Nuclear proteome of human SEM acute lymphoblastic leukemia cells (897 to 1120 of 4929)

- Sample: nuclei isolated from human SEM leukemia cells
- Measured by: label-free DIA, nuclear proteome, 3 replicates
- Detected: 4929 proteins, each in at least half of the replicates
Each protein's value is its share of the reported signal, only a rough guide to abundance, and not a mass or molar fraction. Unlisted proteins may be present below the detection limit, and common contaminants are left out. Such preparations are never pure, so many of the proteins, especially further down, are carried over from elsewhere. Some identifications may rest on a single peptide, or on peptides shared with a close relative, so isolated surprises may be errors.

| Symbol | Protein name | Amount (%) | Detected in |
| --- | --- | --- | --- |
| CCT4 | T-complex protein 1 subunit delta | 0.016 | 3/3 |
| ZEB2 | Zinc finger E-box-binding homeobox 2 | 0.016 | 3/3 |
| CPSF4 | Cleavage and polyadenylation specificity factor subunit 4 | 0.016 | 3/3 |
| CFAP20 | Cilia- and flagella-associated protein 20 | 0.016 | 3/3 |
| CHD8 | Chromodomain-helicase-DNA-binding protein 8 | 0.016 | 3/3 |
| RPLP2 | Large ribosomal subunit protein P2 | 0.015 | 3/3 |
| TMA16 | Translation machinery-associated protein 16 | 0.015 | 3/3 |
| ABCB10 | ATP-binding cassette sub-family B member 10, mitochondrial | 0.015 | 3/3 |
| INTS13 | Integrator complex subunit 13 | 0.015 | 3/3 |
| WAC | WW domain-containing adapter protein with coiled-coil | 0.015 | 3/3 |
| DDB2 | DNA damage-binding protein 2 | 0.015 | 3/3 |
| BZW2 | eIF5-mimic protein 1 | 0.015 | 3/3 |
| CRNKL1 | Crooked neck-like protein 1 | 0.015 | 3/3 |
| ORC2 | Origin recognition complex subunit 2 | 0.015 | 3/3 |
| BAZ1A | Bromodomain adjacent to zinc finger domain protein 1A | 0.015 | 3/3 |
| TRIM22 | E3 ubiquitin-protein ligase TRIM22 | 0.015 | 3/3 |
| CCT7 | T-complex protein 1 subunit eta | 0.015 | 3/3 |
| SMAD4 | Mothers against decapentaplegic homolog 4 | 0.015 | 3/3 |
| SLC25A13 | Electrogenic aspartate/glutamate antiporter SLC25A13, mitochondrial | 0.015 | 3/3 |
| CPSF3 | Cleavage and polyadenylation specificity factor subunit 3 | 0.015 | 3/3 |
| NOC4L | Nucleolar complex protein 4 homolog | 0.015 | 3/3 |
| TMEM126A | Transmembrane protein 126A | 0.015 | 3/3 |
| PLRG1 | Pleiotropic regulator 1 | 0.015 | 3/3 |
| RAP1B | Ras-related protein Rap-1b | 0.015 | 3/3 |
| COPZ1 | Coatomer subunit zeta-1 | 0.015 | 3/3 |
| PSMD14 | 26S proteasome non-ATPase regulatory subunit 14 | 0.015 | 3/3 |
| BCAS2 | Pre-mRNA-splicing factor SPF27 | 0.015 | 3/3 |
| ZC3H7B | Zinc finger CCCH domain-containing protein 7B | 0.015 | 3/3 |
| GMEB2 | Glucocorticoid modulatory element-binding protein 2 | 0.015 | 3/3 |
| DENR | Density-regulated protein | 0.015 | 3/3 |
| ACAP1 | Arf-GAP with coiled-coil, ANK repeat and PH domain-containing protein 1 | 0.015 | 3/3 |
| SHOC2 | Leucine-rich repeat protein SHOC-2 | 0.015 | 3/3 |
| MRPL49 | Large ribosomal subunit protein mL49 | 0.015 | 3/3 |
| JMJD1C | Probable JmjC domain-containing histone demethylation protein 2C | 0.015 | 3/3 |
| CCT8 | T-complex protein 1 subunit theta | 0.015 | 3/3 |
| RBM42 | RNA-binding protein 42 | 0.015 | 3/3 |
| FKBP8 | Peptidyl-prolyl cis-trans isomerase FKBP8 | 0.015 | 3/3 |
| USP7 | Ubiquitin carboxyl-terminal hydrolase 7 | 0.015 | 3/3 |
| BUD31 | Protein BUD31 homolog | 0.015 | 3/3 |
| POLR1G | DNA-directed RNA polymerase I subunit RPA34 | 0.015 | 3/3 |
| HADHB | Trifunctional enzyme subunit beta, mitochondrial | 0.015 | 3/3 |
| PHF23 | PHD finger protein 23 | 0.015 | 3/3 |
| ABR | Active breakpoint cluster region-related protein | 0.015 | 3/3 |
| LSM8 | U6 snRNA-associated Sm-like protein LSm8 | 0.015 | 3/3 |
| RAD23B | UV excision repair protein RAD23 homolog B | 0.015 | 3/3 |
| NDUFB7 | NADH dehydrogenase [ubiquinone] 1 beta subcomplex subunit 7 | 0.014 | 3/3 |
| GTF2F2 | General transcription factor IIF subunit 2 | 0.014 | 3/3 |
| MT-ND1 | NADH-ubiquinone oxidoreductase chain 1 | 0.014 | 3/3 |
| RPRD1B | Regulation of nuclear pre-mRNA domain-containing protein 1B | 0.014 | 3/3 |
| DDX47 | Probable ATP-dependent RNA helicase DDX47 | 0.014 | 3/3 |
| RNASEH2C | Ribonuclease H2 subunit C | 0.014 | 3/3 |
| RPS18 | Small ribosomal subunit protein uS13 | 0.014 | 3/3 |
| CSNK1A1 | Casein kinase I isoform alpha | 0.014 | 3/3 |
| CHST14 | Carbohydrate sulfotransferase 14 | 0.014 | 3/3 |
| TRAM1 | Translocating chain-associated membrane protein 1 | 0.014 | 3/3 |
| FLI1 | Friend leukemia integration 1 transcription factor | 0.014 | 3/3 |
| SRPRA | Signal recognition particle receptor subunit alpha | 0.014 | 3/3 |
| COX7A2L | Cytochrome c oxidase subunit 7A2-like, mitochondrial | 0.014 | 3/3 |
| SAP30BP | SAP30-binding protein | 0.014 | 3/3 |
| PNPT1 | Polyribonucleotide nucleotidyltransferase 1, mitochondrial | 0.014 | 3/3 |
| RIOX2 | Ribosomal oxygenase 2 | 0.014 | 3/3 |
| CTDSPL2 | CTD small phosphatase-like protein 2 | 0.014 | 3/3 |
| SUDS3 | Sin3 histone deacetylase corepressor complex component SDS3 | 0.014 | 3/3 |
| EMC7 | Endoplasmic reticulum membrane protein complex subunit 7 | 0.014 | 3/3 |
| SEC63 | Translocation protein SEC63 homolog | 0.014 | 3/3 |
| TRAP1 | Heat shock protein 75 kDa, mitochondrial | 0.014 | 3/3 |
| ZNF580 | Zinc finger protein 580 | 0.014 | 3/3 |
| NUSAP1 | Nucleolar and spindle-associated protein 1 | 0.014 | 3/3 |
| HLTF | Helicase-like transcription factor | 0.014 | 3/3 |
| GNAI2 | Guanine nucleotide-binding protein G(i) subunit alpha-2 | 0.014 | 3/3 |
| GNB1 | Guanine nucleotide-binding protein G(I)/G(S)/G(T) subunit beta-1 | 0.014 | 3/3 |
| HDGFL3 | Hepatoma-derived growth factor-related protein 3 | 0.014 | 3/3 |
| PPIL3 | Peptidyl-prolyl cis-trans isomerase-like 3 | 0.014 | 3/3 |
| ARPC1A | Actin-related protein 2/3 complex subunit 1A | 0.014 | 3/3 |
| TERF2 | Telomeric repeat-binding factor 2 | 0.014 | 3/3 |
| KIF2C | Kinesin-like protein KIF2C | 0.014 | 3/3 |
| CCT2 | T-complex protein 1 subunit beta | 0.014 | 3/3 |
| RBM26 | RNA-binding protein 26 | 0.014 | 3/3 |
| GPX4 | Phospholipid hydroperoxide glutathione peroxidase GPX4 | 0.014 | 3/3 |
| NIPBL | Nipped-B-like protein | 0.014 | 3/3 |
| PHC2 | Polyhomeotic-like protein 2 | 0.014 | 3/3 |
| BRD8 | Bromodomain-containing protein 8 | 0.014 | 3/3 |
| DMAP1 | DNA methyltransferase 1-associated protein 1 | 0.014 | 3/3 |
| MYEF2 | Myelin expression factor 2 | 0.014 | 3/3 |
| TFIP11 | Tuftelin-interacting protein 11 | 0.014 | 3/3 |
| GABPA | GA-binding protein alpha chain | 0.014 | 3/3 |
| CWF19L2 | CWF19-like protein 2 | 0.014 | 3/3 |
| BPTF | Nucleosome-remodeling factor subunit BPTF | 0.014 | 3/3 |
| PBX3 | Pre-B-cell leukemia transcription factor 3 | 0.014 | 3/3 |
| POLR2H | DNA-directed RNA polymerases I, II, and III subunit RPABC3 | 0.014 | 3/3 |
| PPP1CB | Serine/threonine-protein phosphatase PP1-beta catalytic subunit | 0.014 | 3/3 |
| ABI1 | Abl interactor 1 | 0.014 | 3/3 |
| CUL1 | Cullin-1 | 0.014 | 3/3 |
| PIN1 | Peptidyl-prolyl cis-trans isomerase NIMA-interacting 1 | 0.014 | 3/3 |
| USP3 | Ubiquitin carboxyl-terminal hydrolase 3 | 0.014 | 3/3 |
| KARS1 | Lysine--tRNA ligase | 0.014 | 3/3 |
| MICOS13 | MICOS complex subunit MIC13 | 0.014 | 3/3 |
| RFX1 | MHC class II regulatory factor RFX1 | 0.014 | 3/3 |
| TMEM11 | Transmembrane protein 11, mitochondrial | 0.014 | 3/3 |
| LRCH4 | Leucine-rich repeat and calponin homology domain-containing protein 4 | 0.014 | 3/3 |
| IWS1 | Protein IWS1 homolog | 0.014 | 3/3 |
| MAFG | Transcription factor MafG | 0.014 | 3/3 |
| RAB21 | Ras-related protein Rab-21 | 0.014 | 3/3 |
| NUP54 | Nucleoporin p54 | 0.014 | 3/3 |
| NUP98 | Nuclear pore complex protein Nup98-Nup96 | 0.014 | 3/3 |
| NUP37 | Nucleoporin Nup37 | 0.014 | 3/3 |
| PFN1 | Profilin-1 | 0.014 | 3/3 |
| HADH | Hydroxyacyl-coenzyme A dehydrogenase, mitochondrial | 0.014 | 3/3 |
| HCLS1 | Hematopoietic lineage cell-specific protein | 0.014 | 3/3 |
| AGPS | Alkyldihydroxyacetonephosphate synthase, peroxisomal | 0.014 | 3/3 |
| ARHGAP17 | Rho GTPase-activating protein 17 | 0.014 | 3/3 |
| TAF6 | Transcription initiation factor TFIID subunit 6 | 0.013 | 3/3 |
| NOP9 | Nucleolar protein 9 | 0.013 | 3/3 |
| RNGTT | mRNA-capping enzyme | 0.013 | 3/3 |
| UBTF | Nucleolar transcription factor 1 | 0.013 | 3/3 |
| RMDN3 | Regulator of microtubule dynamics protein 3 | 0.013 | 3/3 |
| ARGLU1 | Arginine and glutamate-rich protein 1 | 0.013 | 3/3 |
| RARS1 | Arginine--tRNA ligase, cytoplasmic | 0.013 | 3/3 |
| DIDO1 | Death-inducer obliterator 1 | 0.013 | 3/3 |
| PTPN1 | Tyrosine-protein phosphatase non-receptor type 1 | 0.013 | 3/3 |
| PPP1CC | Serine/threonine-protein phosphatase PP1-gamma catalytic subunit | 0.013 | 3/3 |
| CHID1 | Chitinase domain-containing protein 1 | 0.013 | 3/3 |
| JPT2 | Jupiter microtubule associated homolog 2 | 0.013 | 3/3 |
| YTHDF2 | YTH domain-containing family protein 2 | 0.013 | 3/3 |
| TAF10 | Transcription initiation factor TFIID subunit 10 | 0.013 | 3/3 |
| NDUFB6 | NADH dehydrogenase [ubiquinone] 1 beta subcomplex subunit 6 | 0.013 | 3/3 |
| NR2C2 | Nuclear receptor subfamily 2 group C member 2 | 0.013 | 3/3 |
| PLEC | Plectin | 0.013 | 3/3 |
| LDHA | L-lactate dehydrogenase A chain | 0.013 | 3/3 |
| PTRH2 | Peptidyl-tRNA hydrolase 2, mitochondrial | 0.013 | 3/3 |
| METTL3 | N(6)-adenosine-methyltransferase catalytic subunit METTL3 | 0.013 | 3/3 |
| PDLIM7 | PDZ and LIM domain protein 7 | 0.013 | 3/3 |
| ABCF2 | ATP-binding cassette sub-family F member 2 | 0.013 | 3/3 |
| NUP210 | Nuclear pore membrane glycoprotein 210 | 0.013 | 3/3 |
| NPM3 | Nucleoplasmin-3 | 0.013 | 3/3 |
| MT-CO3 | Cytochrome c oxidase subunit 3 | 0.013 | 2/3 |
| RBM47 | RNA-binding protein 47 | 0.013 | 3/3 |
| SMNDC1 | Survival of motor neuron-related-splicing factor 30 | 0.013 | 3/3 |
| PRPF4B |  | 0.013 | 3/3 |
| PSMC3IP | Homologous-pairing protein 2 homolog | 0.013 | 3/3 |
| RBM7 | RNA-binding protein 7 | 0.013 | 3/3 |
| RAB35 | Ras-related protein Rab-35 | 0.013 | 3/3 |
| LASP1 | LIM and SH3 domain protein 1 | 0.013 | 3/3 |
| MSH3 | DNA mismatch repair protein Msh3 | 0.013 | 3/3 |
| DENND5B | DENN domain-containing protein 5B | 0.013 | 3/3 |
| FOXRED1 | FAD-dependent oxidoreductase domain-containing protein 1 | 0.013 | 3/3 |
| CUX1 |  | 0.013 | 3/3 |
| ADD1 | Alpha-adducin | 0.013 | 3/3 |
| STAU1 | Double-stranded RNA-binding protein Staufen homolog 1 | 0.013 | 3/3 |
| CTR9 | RNA polymerase-associated protein CTR9 homolog | 0.013 | 3/3 |
| CDK5RAP3 | CDK5 regulatory subunit-associated protein 3 | 0.013 | 3/3 |
| AK2 | Adenylate kinase 2, mitochondrial | 0.013 | 3/3 |
| CSRP2 | Cysteine and glycine-rich protein 2 | 0.013 | 3/3 |
| ILK | Scaffold protein ILK | 0.013 | 3/3 |
| CDC42 | Cell division control protein 42 homolog | 0.013 | 3/3 |
| AGFG1 | Arf-GAP domain and FG repeat-containing protein 1 | 0.013 | 3/3 |
| TCF3 | Transcription factor E2-alpha | 0.013 | 3/3 |
| RAB14 | Ras-related protein Rab-14 | 0.013 | 3/3 |
| RBM33 | RNA-binding protein 33 | 0.013 | 3/3 |
| SMC5 | Structural maintenance of chromosomes protein 5 | 0.013 | 3/3 |
| NUMB | Protein numb homolog | 0.013 | 3/3 |
| KHDRBS3 | KH domain-containing, RNA-binding, signal transduction-associated protein 3 | 0.013 | 3/3 |
| METAP2 | Methionine aminopeptidase 2 | 0.013 | 3/3 |
| HMGN3 | High mobility group nucleosome-binding domain-containing protein 3 | 0.013 | 3/3 |
| BAX | Apoptosis regulator BAX | 0.013 | 3/3 |
| TM9SF4 | Transmembrane 9 superfamily member 4 | 0.013 | 3/3 |
| NSD2 | Histone-lysine N-methyltransferase NSD2 | 0.013 | 3/3 |
| IKZF2 | Zinc finger protein Helios | 0.013 | 3/3 |
| SMAP1 | Stromal membrane-associated protein 1 | 0.013 | 3/3 |
| DTD1 | D-aminoacyl-tRNA deacylase 1 | 0.013 | 3/3 |
| C1orf174 | UPF0688 protein C1orf174 | 0.013 | 3/3 |
| SLFN11 | Schlafen family member 11 | 0.013 | 3/3 |
| RSU1 | Ras suppressor protein 1 | 0.013 | 3/3 |
| SMC6 | Structural maintenance of chromosomes protein 6 | 0.012 | 3/3 |
| ECH1 | Delta(3,5)-Delta(2,4)-dienoyl-CoA isomerase, mitochondrial | 0.012 | 3/3 |
| DCAF7 | DDB1- and CUL4-associated factor 7 | 0.012 | 3/3 |
| NCAPD3 | Condensin-2 complex subunit D3 | 0.012 | 3/3 |
| ARHGEF2 | Rho guanine nucleotide exchange factor 2 | 0.012 | 3/3 |
| ZC3H18 | Zinc finger CCCH domain-containing protein 18 | 0.012 | 3/3 |
| RCOR1 | REST corepressor 1 | 0.012 | 3/3 |
| FANCI | Fanconi anemia group I protein | 0.012 | 3/3 |
| GTF3C2 | General transcription factor 3C polypeptide 2 | 0.012 | 3/3 |
| RPS11 | Small ribosomal subunit protein uS17 | 0.012 | 3/3 |
| THYN1 | Thymocyte nuclear protein 1 | 0.012 | 3/3 |
| SNRNP27 | U4/U6.U5 small nuclear ribonucleoprotein 27 kDa protein | 0.012 | 3/3 |
| OSBPL8 | Oxysterol-binding protein-related protein 8 | 0.012 | 3/3 |
| EIF2AK2 | Interferon-induced, double-stranded RNA-activated protein kinase | 0.012 | 3/3 |
| ZMYND8 | MYND-type zinc finger-containing chromatin reader ZMYND8 | 0.012 | 3/3 |
| CDK7 | Cyclin-dependent kinase 7 | 0.012 | 3/3 |
| ARID2 | AT-rich interactive domain-containing protein 2 | 0.012 | 3/3 |
| CEPT1 | Choline/ethanolaminephosphotransferase 1 | 0.012 | 3/3 |
| UBE2S | Ubiquitin-conjugating enzyme E2 S | 0.012 | 3/3 |
| RNF170 | E3 ubiquitin-protein ligase RNF170 | 0.012 | 3/3 |
| BCAP31 | B-cell receptor-associated protein 31 | 0.012 | 3/3 |
| IRF8 | Interferon regulatory factor 8 | 0.012 | 3/3 |
| PUM1 | Pumilio homolog 1 | 0.012 | 3/3 |
| ABCD3 | ATP-binding cassette sub-family D member 3 | 0.012 | 3/3 |
| EXOSC4 | Exosome complex component RRP41 | 0.012 | 3/3 |
| WDR1 | WD repeat-containing protein 1 | 0.012 | 3/3 |
| MRPL45 | Large ribosomal subunit protein mL45 | 0.012 | 3/3 |
| ORC6 | Origin recognition complex subunit 6 | 0.012 | 3/3 |
| COX15 | Heme A synthase COX15 | 0.012 | 3/3 |
| CDC40 | Pre-mRNA-processing factor 17 | 0.012 | 3/3 |
| MYCBP | c-Myc-binding protein | 0.012 | 3/3 |
| MRPL40 | Large ribosomal subunit protein mL40 | 0.012 | 3/3 |
| CHD3 | Chromodomain-helicase-DNA-binding protein 3 | 0.012 | 3/3 |
| NUP62 | Nuclear pore glycoprotein p62 | 0.012 | 3/3 |
| RAE1 | mRNA export factor RAE1 | 0.012 | 3/3 |
| PGK1 | Phosphoglycerate kinase 1 | 0.012 | 3/3 |
| MEIS1 | Homeobox protein Meis1 | 0.012 | 3/3 |
| PIP4K2A | Phosphatidylinositol 5-phosphate 4-kinase type-2 alpha | 0.012 | 3/3 |
| SMDT1 | Essential MCU regulator, mitochondrial | 0.012 | 3/3 |
| EXOSC9 | Exosome complex component RRP45 | 0.012 | 3/3 |
| ZNF638 | Zinc finger protein 638 | 0.012 | 3/3 |
| PARN | Poly(A)-specific ribonuclease PARN | 0.012 | 3/3 |
| TBC1D8B | TBC1 domain family member 8B | 0.012 | 3/3 |
| OCIAD2 | OCIA domain-containing protein 2 | 0.012 | 3/3 |
| MUL1 | Mitochondrial ubiquitin ligase activator of NFKB 1 | 0.012 | 3/3 |
| COPG2 | Coatomer subunit gamma-2 | 0.012 | 3/3 |
| MYBBP1A | Myb-binding protein 1A | 0.012 | 3/3 |
| WDR70 | WD repeat-containing protein 70 | 0.012 | 3/3 |
| DNAJC9 | DnaJ homolog subfamily C member 9 | 0.012 | 3/3 |
| COLGALT1 | Procollagen galactosyltransferase 1 | 0.012 | 3/3 |
| AP2A2 | AP-2 complex subunit alpha-2 | 0.012 | 3/3 |